## Gallus gallus NP_001074329.2 – tubulin beta-3 chain

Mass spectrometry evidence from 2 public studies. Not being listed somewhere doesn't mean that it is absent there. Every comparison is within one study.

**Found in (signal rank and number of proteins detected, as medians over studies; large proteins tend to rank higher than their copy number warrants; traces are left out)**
- DF-1 cells (Gallus gallus with Infectious bursal disease virus): #11 of 2900 (1 study)
- DF-1 cells: #13 of 2800 (1 study)
- egg tooth: #400 of 1400 (1 study)
- upper beak epithelium: #430 of 1500 (1 study)